**Polar metabolites in human small cell lung cancer cell lines**

Small cell lung cancer is a neuroendocrine tumour, and many of its cell lines grow as floating aggregates. Lines from a large cell line encyclopedia were cultured in vitro, washed in cold saline and extracted in cold 80% methanol. A targeted panel of polar metabolites was then read by HILIC with positive-mode tandem mass spectrometry.

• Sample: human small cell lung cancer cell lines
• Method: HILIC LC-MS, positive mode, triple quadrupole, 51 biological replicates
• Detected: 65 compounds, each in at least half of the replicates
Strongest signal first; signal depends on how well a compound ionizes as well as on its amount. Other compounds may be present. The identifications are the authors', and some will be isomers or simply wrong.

| rank | compound | found in |
| --- | --- | --- |
| 1 | Proline | 51/51 |
| 2 | Choline | 51/51 |
| 3 | Betaine | 51/51 |
| 4 | Glutamine | 51/51 |
| 5 | Isoleucine | 51/51 |
| 6 | Leucine | 51/51 |
| 7 | CAR 2:0 | 51/51 |
| 8 | Phenylalanine | 51/51 |
| 9 | Glutamic acid | 51/51 |
| 10 | Creatine | 51/51 |
| 11 | Arginine | 51/51 |
| 12 | Thiamine | 51/51 |
| 13 | Histidine | 51/51 |
| 14 | Valine | 51/51 |
| 15 | Putrescine | 51/51 |
| 16 | Carnitine | 51/51 |
| 17 | Lysine | 51/51 |
| 18 | Gamma-butyrobetaine | 51/51 |
| 19 | Acetylcholine | 45/51 |
| 20 | Alanine | 51/51 |
| 21 | Glycerophosphocholine | 51/51 |
| 22 | Threonine | 51/51 |
| 23 | Taurine | 51/51 |
| 24 | Pyroglutamic acid | 51/51 |
| 25 | Ornithine | 51/51 |
| 26 | Creatinine | 51/51 |
| 27 | Aspartic acid | 51/51 |
| 28 | Tryptophan | 51/51 |
| 29 | Asparagine | 51/51 |
| 30 | Hydroxyproline | 51/51 |
| 31 | Serine | 51/51 |
| 32 | Nicotinamide | 51/51 |
| 33 | Methionine | 51/51 |
| 34 | Butyrylcarnitine or Isobutyrylcarnitine | 32/51 |
| 35 | Symmetric dimethylarginine or Asymmetric dimethylarginine | 51/51 |
| 36 | GABA | 51/51 |
| 37 | Valerylcarnitine or Isovalerylcarnitine or 2-Methylbutyroylcarnitine | 32/51 |
| 38 | CAR 3:0 | 32/51 |
| 39 | Tyrosine | 51/51 |
| 40 | 1-Methylnicotinamide | 50/51 |
| 41 | Allantoin | 51/51 |
| 42 | 2'-Deoxycytidine | 51/51 |
| 43 | Adenosine | 51/51 |
| 44 | Carnosine | 51/51 |
| 45 | Dimethylglycine | 34/51 |
| 46 | Citrulline | 51/51 |
| 47 | Methionine sulfoxide | 49/51 |
| 48 | Glycine | 51/51 |
| 49 | Thymidine | 48/51 |
| 50 | 2'-Deoxyadenosine | 51/51 |
| 51 | CAR 16:0 | 32/51 |
| 52 | Xanthosine | 48/51 |
| 53 | N-Carbamoyl-beta-alanine | 37/51 |
| 54 | CAR 18:1 | 32/51 |
| 55 | CAR 6:0 | 31/51 |
| 56 | CAR 3:0;DC | 31/51 |
| 57 | Kynurenic acid | 41/51 |
| 58 | S-Adenosylhomocysteine | 41/51 |
| 59 | NMMA | 32/51 |
| 60 | CAR 14:0 | 29/51 |
| 61 | CAR 18:0 | 32/51 |
| 62 | Serotonin | 29/51 |
| 63 | CAR 12:0 | 26/51 |
| 64 | Homocysteine | 28/51 |
| 65 | CAR 20:4 | 27/51 |

Acetylcholine ranks among the top twenty signals, which fits the known ability of small cell lung cancer cells to synthesize and secrete acetylcholine. Choline and betaine also rank high. Signal intensity depends on ionization, so the ranking is not a concentration scale.